## MICU3 (Calcium uptake protein 3, mitochondrial), Homo sapiens

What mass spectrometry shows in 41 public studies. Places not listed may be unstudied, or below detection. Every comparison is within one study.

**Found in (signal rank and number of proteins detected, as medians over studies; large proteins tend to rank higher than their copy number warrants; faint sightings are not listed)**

  CA1 region of hippocampus [no. 720 of 5300 (1 study)]
  prefrontal cortex [no. 1800 of 8500 (1 study)]
  temporal artery [no. 1500 of 4200 (1 study)]
  occipital artery [no. 1700 of 4200 (1 study)]
  cerebellum [no. 1900 of 3700 (3 studies, 1500 to 2000)]
  temporal cortex [no. 2600 of 4800 (2 studies, 2300 to 2900)]
  cerebral cortex [no. 2800 of 5500 (4 studies, 2200 to 3300)]
  dentate gyrus [no. 2700 of 4900 (1 study)]
  perirhinal cortex [no. 2800 of 4900 (1 study)]
  Purkinje cells [no. 2400 of 3400 (1 study)]
  frontal cortex [no. 3100 of 5500 (2 studies, 2100 to 4000)]
  entorhinal cortex [no. 2900 of 4800 (1 study)]
  valve interstitial cells [no. 4100 of 7600 (1 study)]
  iPSC-derived neurons [no. 4100 of 6900 (3 studies, 4100 to 4400)]
  MRC-5 cells (Homo sapiens with Simian adenovirus Y25 with Severe acute respiratory syndrome coronavirus 2) [no. 3900 of 5900 (1 study)]
  MRC-5 cells [no. 3900 of 5900 (1 study)]
  white matter [no. 4400 of 6900 (1 study)]
  kidney tubular epithelial cells [no. 5200 of 9200 (1 study)]
  induced pluripotent stem cells [no. 4800 of 7200 (1 study)]
  IMR-90 cells [no. 4900 of 7500 (1 study)]
  iPSC-derived dopaminergic neurons [no. 6100 of 8800 (1 study)]

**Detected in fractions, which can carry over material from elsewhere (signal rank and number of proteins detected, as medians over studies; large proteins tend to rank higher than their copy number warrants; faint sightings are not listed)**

  cerebral cortex, synaptoneurosomes [no. 1500 of 5400 (1 study)]

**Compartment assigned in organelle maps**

  mitochondrion [NCI-H1568 cells, NCI-H2009 cells, MRC-5 cells, fibroblasts, liver, SGBS adipocytes, iNeurons]

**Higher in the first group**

  cortical organoids (IDMA medium) vs undifferentiated iPSCs [10-week cortical organoids differentiated from human induced pluripotent stem cells vs human induced pluripotent stem cells (UCLiOO017-A-1 line)]: quantified only in IDMA organoid (n=3)
  cortical organoids (BrainPhys medium) vs undifferentiated iPSCs [10-week cortical organoids differentiated from human induced pluripotent stem cells vs human induced pluripotent stem cells (UCLiOO017-A-1 line)]: quantified only in BrainPhys organoid (n=3)
  Inflachromene (5 days) vs untreated [proliferative early-passage human IMR90 lung fibroblasts]: 1.8× (n=3)
  Ngn2-induced neurons (18 days) vs hiPSCs [human hiPSC-derived Ngn2-induced neurons vs human hiPSCs]: 7.5× (n=2)
  day 1 vs day 0 of neuronal differentiation [H9 human embryonic stem cells differentiating into induced neurons by NGN2 induction]: 1.6× (n=2)
  day 2 vs day 0 of neuronal differentiation [H9 human embryonic stem cells differentiating into induced neurons by NGN2 induction]: 1.6× (n=2)
  day 4 vs day 0 of neuronal differentiation [H9 human embryonic stem cells differentiating into induced neurons by NGN2 induction]: 1.6× (n=2)
  day 6 vs day 0 of neuronal differentiation [H9 human embryonic stem cells differentiating into induced neurons by NGN2 induction]: 1.9× (n=2); this study has 3 more such comparisons
  day 7 of neuronal induction vs undifferentiated iPSCs [human iPSC-derived cells carrying doxycycline-inducible NGN2, cultured feeder-free]: quantified only in Day 7 neurons (n=3)
  day 14 of neuronal induction vs undifferentiated iPSCs [human iPSC-derived cells carrying doxycycline-inducible NGN2, cultured feeder-free]: quantified only in Day 14 neurons (n=3)
  iPSC-derived endothelial cells (day 21) vs undifferentiated iPSCs [human iPSC-derived endothelial cells vs human induced pluripotent stem cells]: quantified only in iEC (n=3)
  day 3 of neuronal differentiation vs undifferentiated iPSCs [human KOLF2.1J iPSCs differentiated into neurons in culture]: quantified only in day 3 (n=5)
  day 7 of neuronal differentiation vs undifferentiated iPSCs [human KOLF2.1J iPSCs differentiated into neurons in culture]: quantified only in day 7 (n=5)
  day 10 of neuronal differentiation vs undifferentiated iPSCs [human KOLF2.1J iPSCs differentiated into neurons in culture]: quantified only in day 10 (n=5)
  day 14 of neuronal differentiation vs undifferentiated iPSCs [human KOLF2.1J iPSCs differentiated into neurons in culture]: quantified only in day 14 (n=5); this study has 2 more such comparisons
  10 µM TBBPA vs DMSO (8 days) [in vitro differentiated human SGBS adipocytes]: 1.5× (n=4)
  differentiation for 10 days vs undifferentiated, wild type [human SH-SY5Y neuroblastoma cells]: 3.6× (n=3)

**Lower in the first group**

  elesclomol with CuCl2 vs vehicle (DMSO) [human HT-1080 fibrosarcoma cells]: 1.4× (n=3)

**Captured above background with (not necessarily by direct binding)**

  AFG3L2 E408Q-His pull-down vs cells without His-tagged bait [anti-His pull-downs from human HEK293T Flp-In T-REx cells after DSP cross-linking and digitonin lysis]: 2.9× (n=4)

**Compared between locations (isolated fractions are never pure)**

  density fraction 7 (mitochondria-enriched EVs) vs fraction 4 (endo-lysosomal-enriched EVs) [extracellular vesicles isolated by density gradient from postmortem brain tissue of individuals with Alzheimer's disease]: 2.9× higher (n=8)
  density fraction 8 vs fraction 1 [extracellular vesicles isolated by density gradient from postmortem brain tissue of individuals with Alzheimer's disease]: 4.8× higher (n=5)